Proteins labelled near wild-type ULK1 tethered to mitochondria, compared with APEX2 alone, in human U2OS cells (rows 1–239 of 957)

The control is the same FKBP-APEX2 without ULK1, tethered the same way, so labelling that comes from the tethered tag and its mitochondrial position is controlled for.

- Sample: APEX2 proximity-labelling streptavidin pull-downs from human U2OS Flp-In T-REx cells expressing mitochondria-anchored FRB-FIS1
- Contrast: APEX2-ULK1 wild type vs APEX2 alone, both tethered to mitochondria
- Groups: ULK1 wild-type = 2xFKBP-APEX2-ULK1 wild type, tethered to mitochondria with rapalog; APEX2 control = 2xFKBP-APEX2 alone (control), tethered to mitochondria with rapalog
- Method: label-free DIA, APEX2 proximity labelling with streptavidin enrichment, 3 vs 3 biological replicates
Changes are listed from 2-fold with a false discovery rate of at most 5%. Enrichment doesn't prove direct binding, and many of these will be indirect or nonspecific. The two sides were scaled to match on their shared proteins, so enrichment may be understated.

Of 6095 proteins compared, 957 were enriched.

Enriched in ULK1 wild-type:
Neudesin (NENF): 23×; Glycerol kinase (GK): 15×; Serine/threonine-protein kinase ULK1 (ULK1): 15×; Autophagy-related protein 13 (ATG13): 11×; Next to BRCA1 gene 1 protein (NBR1): 8.4×; NFX1-type zinc finger-containing protein 1 (ZNFX1): 8×; Syndetin (VPS50): 7.7×; CAP-Gly domain-containing linker protein 1 (CLIP1): 7.2×; Intermediate filament family orphan 2 (IFFO2): 6.7×; Non-selective voltage-gated ion channel VDAC3 (VDAC3): 6.4×; Trophinin (TRO): 6.3×; Non-selective voltage-gated ion channel VDAC2 (VDAC2): 6.3×; Tax1-binding protein 1 (TAX1BP1): 6.2×; U3 small nucleolar RNA-associated protein 6 homolog (UTP6): 6.2×; FHF complex subunit HOOK interacting protein 2A (FHIP2A): 6×; Protein fem-1 homolog B (FEM1B): 6×; RAB11-binding protein RELCH (RELCH): 6×; Tumor protein D54 (TPD52L2): 5.8×; Angiomotin-like protein 2 (AMOTL2): 5.8×.
SCL-interrupting locus protein (STIL): 5.8×; Kinesin heavy chain isoform 5A (KIF5A): 5.7×; Ubiquitin thioesterase OTU1 (YOD1): 5.6×; RecQ-mediated genome instability protein 2 (RMI2): 5.6×; Large ribosomal subunit protein eL37 (RPL37): 5.5×; D-3-phosphoglycerate dehydrogenase (PHGDH): 5.4×; Autophagy-related protein 101 (ATG101): 5.4×; E3 ubiquitin-protein ligase UBR4 (UBR4): 5.4×; Metaxin-3 (MTX3): 5.3×; Secernin-1 (SCRN1): 5.3×; Clathrin light chain A (CLTA): 5.3×; Carnitine O-palmitoyltransferase 1, liver isoform (CPT1A): 5.3×; Putative heat shock protein HSP 90-beta 4 (HSP90AB4P): 5.3×; UTP--glucose-1-phosphate uridylyltransferase (UGP2): 5.3×; Syntabulin (SYBU): 5.3×; Glycogenin-1 (GYG1): 5.2×; Interferon-related developmental regulator 1 (IFRD1): 5.2×; Sorting and assembly machinery component 50 homolog (SAMM50): 5.2×; Gamma-tubulin complex component 5 (TUBGCP5): 5.2×.
NADH dehydrogenase [ubiquinone] 1 alpha subcomplex subunit 10, mitochondrial (NDUFA10): 5.2×; Phosphorylase b kinase regulatory subunit beta (PHKB): 5.2×; Kinesin-like protein KIF11 (KIF11): 5.1×; Kinesin light chain 4 (KLC4): 5.1×; MICOS complex subunit MIC60 (IMMT): 5.1×; Bifunctional glutamate/proline--tRNA ligase (EPRS1): 5×; Stalled ribosome sensor GCN1 (GCN1): 5×; Long-chain-fatty-acid--CoA ligase 1 (ACSL1): 5×; Coiled-coil alpha-helical rod protein 1 (CCHCR1): 5×; WD repeat-containing protein 37 (WDR37): 4.9×; Zinc finger SWIM domain-containing protein 8 (ZSWIM8): 4.9×; Glycine--tRNA ligase (GARS1): 4.9×; Propionyl-CoA carboxylase alpha chain, mitochondrial (PCCA): 4.9×; Serine/threonine-protein kinase mTOR (MTOR): 4.9×; Clathrin light chain B (CLTB): 4.9×; DnaJ homolog subfamily C member 11 (DNAJC11): 4.8×; WD repeat and coiled-coil-containing protein (WDCP): 4.8×; E3 ubiquitin-protein ligase TRIM36 (TRIM36): 4.8×; Hamartin (TSC1): 4.8×.
Annexin A5 (ANXA5): 4.8×; Spermatogenesis-defective protein 39 homolog (VIPAS39): 4.7×; Rho GTPase-activating protein 1 (ARHGAP1): 4.7×; Thiol S-methyltransferase TMT1B (TMT1B): 4.7×; Cytoplasmic dynein 1 light intermediate chain 1 (DYNC1LI1): 4.7×; Heat shock protein HSP 90-alpha (HSP90AA1): 4.7×; Isoleucine--tRNA ligase, cytoplasmic (IARS1): 4.7×; Transmembrane protein 263 (TMEM263): 4.7×; Aspartate--tRNA ligase, cytoplasmic (DARS1): 4.6×; Adenylyl cyclase-associated protein 1 (CAP1): 4.5×; Mitochondrial ubiquitin ligase activator of NFKB 1 (MUL1): 4.5×; Nck-associated protein 5-like (NCKAP5L): 4.5×; Inosine-5'-monophosphate dehydrogenase 1 (IMPDH1): 4.5×; ATP-citrate synthase (ACLY): 4.5×; Arginine--tRNA ligase, cytoplasmic (RARS1): 4.4×; Fatty acid synthase (FASN): 4.4×; Probable E3 ubiquitin-protein ligase HERC1 (HERC1): 4.4×; F-box/WD repeat-containing protein 1A (BTRC): 4.4×; Hexokinase-2 (HK2): 4.4×.
Acetoacetyl-CoA synthetase (AACS): 4.4×; Heat shock protein HSP 90-beta (HSP90AB1): 4.4×; Serine/threonine-protein phosphatase 2A 65 kDa regulatory subunit A beta isoform (PPP2R1B): 4.4×; Alanine--tRNA ligase, cytoplasmic (AARS1): 4.4×; Kinesin light chain 1 (KLC1): 4.4×; Zinc finger ZZ-type and EF-hand domain-containing protein 1 (ZZEF1): 4.3×; DNA topoisomerase 2-beta (TOP2B): 4.3×; NAD(+) hydrolase SARM1 (SARM1): 4.3×; Mitochondrial import receptor subunit TOM40 homolog (TOMM40): 4.2×; Uncharacterized protein C5orf34 (C5orf34): 4.2×; Rho guanine nucleotide exchange factor 7 (ARHGEF7): 4.2×; Kinesin-like protein KIF15 (KIF15): 4.2×; Aminoacyl tRNA synthase complex-interacting multifunctional protein 1 (AIMP1): 4.2×; Large ribosomal subunit protein uL6 (RPL9): 4.2×; Alanyl-tRNA editing protein Aarsd1 (AARSD1): 4.2×; Glutamine--tRNA ligase (QARS1): 4.2×; Polyadenylate-binding protein-interacting protein 2B (PAIP2B): 4.2×; Ankyrin repeat domain-containing protein 40 (ANKRD40): 4.1×; Protein MON2 homolog (MON2): 4.1×.
Creatine kinase B-type (CKB): 4.1×; RB1-inducible coiled-coil protein 1 (RB1CC1): 4.1×; Intermembrane lipid transfer protein VPS13C (VPS13C): 4.1×; Protein CIP2A (CIP2A): 4.1×; Cytoplasmic dynein 1 heavy chain 1 (DYNC1H1): 4.1×; Glutamine--fructose-6-phosphate aminotransferase [isomerizing] 1 (GFPT1): 4.1×; C-Jun-amino-terminal kinase-interacting protein 4 (SPAG9): 4×; Inosine-5'-monophosphate dehydrogenase 2 (IMPDH2): 4×; CTP synthase 1 (CTPS1): 4×; Cytosol aminopeptidase (LAP3): 4×; Exocyst complex component 7 (EXOC7): 4×; Eukaryotic translation elongation factor 1 epsilon-1 (EEF1E1): 4×; ATP-dependent 6-phosphofructokinase, platelet type (PFKP): 4×; Nestin (NES): 4×; Multifunctional protein CAD (CAD): 4×; Rab3 GTPase-activating protein catalytic subunit (RAB3GAP1): 3.9×; Kinesin-1 heavy chain (KIF5B): 3.9×; tRNA (32-2'-O)-methyltransferase regulator THADA (THADA): 3.9×; Cysteine and glycine-rich protein 1 (CSRP1): 3.9×.
Rab GTPase-binding effector protein 1 (RABEP1): 3.9×; Rab3 GTPase-activating protein non-catalytic subunit (RAB3GAP2): 3.9×; E3 ubiquitin-protein ligase HECTD3 (HECTD3): 3.9×; Mitochondrial carrier homolog 2 (MTCH2): 3.9×; WD repeat-containing protein 91 (WDR91): 3.9×; 1-acyl-sn-glycerol-3-phosphate acyltransferase epsilon (AGPAT5): 3.9×; Acetyl-CoA carboxylase 1 (ACACA): 3.9×; NADH dehydrogenase [ubiquinone] 1 alpha subcomplex subunit 8 (NDUFA8): 3.9×; Arfaptin-1 (ARFIP1): 3.9×; Tumor necrosis factor alpha-induced protein 3 (TNFAIP3): 3.9×; Threonine--tRNA ligase 1, cytoplasmic (TARS1): 3.9×; Aspartyl aminopeptidase (DNPEP): 3.9×; Proteasome adapter and scaffold protein ECM29 (ECPAS): 3.9×; Exocyst complex component 6 (EXOC6): 3.8×; Ubiquitin carboxyl-terminal hydrolase 9X (USP9X): 3.8×; Vacuolar protein sorting-associated protein 33B (VPS33B): 3.8×; Small ribosomal subunit protein uS10 (RPS20): 3.8×; L-lactate dehydrogenase B chain (LDHB): 3.8×; Metaxin-2 (MTX2): 3.8×.
Brefeldin A-inhibited guanine nucleotide-exchange protein 1 (ARFGEF1): 3.8×; RanBP-type and C3HC4-type zinc finger-containing protein 1 (RBCK1): 3.8×; TSC22 domain family protein 2 (TSC22D2): 3.8×; Erlin-1 (ERLIN1): 3.8×; Sacsin (SACS): 3.8×; Centrosomal protein POC5 (POC5): 3.7×; Mitochondrial import receptor subunit TOM70 (TOMM70): 3.7×; Arginine and glutamate-rich protein 1 (ARGLU1): 3.7×; FYVE and coiled-coil domain-containing protein 1 (FYCO1): 3.7×; Extracellular matrix protein 1 (ECM1): 3.7×; Gamma-tubulin complex component 6 (TUBGCP6): 3.7×; ATP-dependent 6-phosphofructokinase, liver type (PFKL): 3.7×; BCL2/adenovirus E1B 19 kDa protein-interacting protein 2 (BNIP2): 3.7×; Small ribosomal subunit protein eS28 (RPS28): 3.7×; Chaperone Ric-8A (RIC8A): 3.7×; GTPase-activating protein and VPS9 domain-containing protein 1 (GAPVD1): 3.6×; Elongator complex protein 1 (ELP1): 3.6×; Isocitrate dehydrogenase [NADP] cytoplasmic (IDH1): 3.6×; AP-4 complex subunit epsilon-1 (AP4E1): 3.6×.
Serine/threonine-protein phosphatase 6 regulatory subunit 2 (PPP6R2): 3.6×; Isopentenyl-diphosphate Delta-isomerase 1 (IDI1): 3.6×; Kinesin light chain 2 (KLC2): 3.6×; Golgi-specific brefeldin A-resistance guanine nucleotide exchange factor 1 (GBF1): 3.6×; Ectopic P granules protein 5 homolog (EPG5): 3.6×; Vinculin (VCL): 3.6×; Gamma-tubulin complex component 2 (TUBGCP2): 3.6×; Dynamin-1-like protein (DNM1L): 3.6×; Asparagine synthetase [glutamine-hydrolyzing] (ASNS): 3.5×.

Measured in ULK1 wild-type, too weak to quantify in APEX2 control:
Prostaglandin G/H synthase 2 (PTGS2): 3/3 replicates; MAP kinase-interacting serine/threonine-protein kinase 1 (MKNK1): 3/3 replicates; Adenylyltransferase and sulfurtransferase MOCS3 (MOCS3): 3/3 replicates; Geranylgeranyl transferase type-2 subunit alpha (RABGGTA): 3/3 replicates; Adenylyl cyclase-associated protein 2 (CAP2): 3/3 replicates; von Willebrand factor A domain-containing protein 5A (VWA5A): 3/3 replicates; Coiled-coil domain-containing protein 15 (CCDC15): 3/3 replicates; Sodium/hydrogen exchanger 6 (SLC9A6): 3/3 replicates; Pyridoxal kinase (PDXK): 3/3 replicates; Importin-11 (IPO11): 3/3 replicates; Phosphatidate phosphatase LPIN2 (LPIN2): 3/3 replicates; Poly [ADP-ribose] polymerase tankyrase-2 (TNKS2): 3/3 replicates; Armadillo repeat-containing X-linked protein 2 (ARMCX2): 3/3 replicates; Protein FAN (NSMAF): 3/3 replicates; Mannose-1-phosphate guanylyltransferase catalytic subunit beta (GMPPB): 3/3 replicates; Centrosomal protein of 63 kDa (CEP63): 3/3 replicates; WD repeat-containing protein 13 (WDR13): 3/3 replicates; Interferon-induced protein with tetratricopeptide repeats 3 (IFIT3): 3/3 replicates; Pirin (PIR): 3/3 replicates; Prostaglandin E synthase 2 (PTGES2): 3/3 replicates; Protein EURL homolog (EURL): 3/3 replicates; TBC1 domain family member 30 (TBC1D30): 3/3 replicates; COMM domain-containing protein 6 (COMMD6): 3/3 replicates; Uncharacterized protein C19orf44 (C19orf44): 3/3 replicates; CDAN1-interacting nuclease 1 (CDIN1): 3/3 replicates; Protein phosphatase 1 regulatory subunit 15A (PPP1R15A): 3/3 replicates; Kelch repeat and BTB domain-containing protein 2 (KBTBD2): 3/3 replicates; Zinc finger BED domain-containing protein 3 (ZBED3): 3/3 replicates.
Protein Shroom1 (SHROOM1): 3/3 replicates; Centriolar and ciliogenesis-associated protein HYLS1 (HYLS1): 3/3 replicates; Non-homologous end joining factor IFFO1 (IFFO1): 3/3 replicates; Interferon-induced protein with tetratricopeptide repeats 2 (IFIT2): 3/3 replicates; Geranylgeranyl pyrophosphate synthase (GGPS1): 3/3 replicates; Solute carrier family 12 member 6 (SLC12A6): 3/3 replicates; Probable bifunctional dTTP/UTP pyrophosphatase/methyltransferase protein (ASMTL): 3/3 replicates; Rap1 GTPase-activating protein 1 (RAP1GAP): 3/3 replicates; Dynein regulatory complex subunit 4 (GAS8): 3/3 replicates; tRNA-uridine aminocarboxypropyltransferase 2 (DTWD2): 3/3 replicates; N-acetylgalactosamine kinase (GALK2): 3/3 replicates; Sestrin-2 (SESN2): 3/3 replicates; Centrosomal protein of 295 kDa (CEP295): 3/3 replicates; WD and tetratricopeptide repeats protein 1 (WDTC1): 3/3 replicates; DNA dC->dU-editing enzyme APOBEC-3F (APOBEC3F): 3/3 replicates; Retinal rod rhodopsin-sensitive cGMP 3',5'-cyclic phosphodiesterase subunit delta (PDE6D): 3/3 replicates; Phosphoserine phosphatase (PSPH): 3/3 replicates; CUE domain-containing protein 1 (CUEDC1): 3/3 replicates; Probable ubiquitin carboxyl-terminal hydrolase MINDY-4 (MINDY4): 3/3 replicates; E3 ubiquitin-protein ligase MARCHF7 (MARCHF7): 3/3 replicates; Microtubule organization protein AKNA (AKNA): 3/3 replicates; Protein phosphatase 1 regulatory subunit 3F (PPP1R3F): 3/3 replicates; Remodeling and spacing factor 1 (RSF1): 3/3 replicates; Serine/threonine-protein phosphatase 2A regulatory subunit B'' subunit gamma (PPP2R3C): 3/3 replicates; Methionine synthase reductase (MTRR): 3/3 replicates; TBC1 domain family member 8B (TBC1D8B): 3/3 replicates; Probable methyltransferase-like protein 25 (METTL25): 3/3 replicates; Protein Hook homolog 2 (HOOK2): 3/3 replicates.
Nucleotide triphosphate diphosphatase NUDT15 (NUDT15): 3/3 replicates; Cytoplasmic aconitate hydratase (ACO1): 3/3 replicates; Complexin-1 (CPLX1): 3/3 replicates; SUN domain-containing ossification factor (SUCO): 3/3 replicates; C2 domain-containing protein 3 (C2CD3): 3/3 replicates; Serine/threonine-protein kinase PLK4 (PLK4): 3/3 replicates; Kinase suppressor of Ras 1 (KSR1): 3/3 replicates; Translation initiation factor eIF2B subunit beta (EIF2B2): 3/3 replicates; HEAT repeat-containing protein 5A (HEATR5A): 3/3 replicates; Protein aurora borealis (BORA): 3/3 replicates; WD repeat-containing protein 17 (WDR17): 3/3 replicates; Centrosomal protein of 95 kDa (CEP95): 3/3 replicates; Conserved oligomeric Golgi complex subunit 2 (COG2): 3/3 replicates; Estradiol 17-beta-dehydrogenase 11 (HSD17B11): 3/3 replicates; CAP-Gly domain-containing linker protein 2 (CLIP2): 3/3 replicates; Caspase recruitment domain-containing protein 19 (CARD19): 3/3 replicates; Peroxisome assembly protein 26 (PEX26): 3/3 replicates; Serine hydrolase RBBP9 (RBBP9): 3/3 replicates; Kinesin-like protein KIF16B (KIF16B): 3/3 replicates; Thioredoxin reductase 1, cytoplasmic (TXNRD1): 3/3 replicates; N-acetylglucosamine-6-sulfatase (GNS): 3/3 replicates; Guanylate cyclase soluble subunit alpha-1 (GUCY1A1): 3/3 replicates.

Besides ULK1 itself, the enriched set includes its complex partner ATG13, the autophagy receptors NBR1 and TAX1BP1, and outer-membrane proteins such as VDAC2, VDAC3 and MTCH2. Proximity labelling reports neighbours within a few tens of nanometres, not necessarily direct binders. Some enriched proteins, such as UTP6 or RMI2, have no obvious link to autophagy.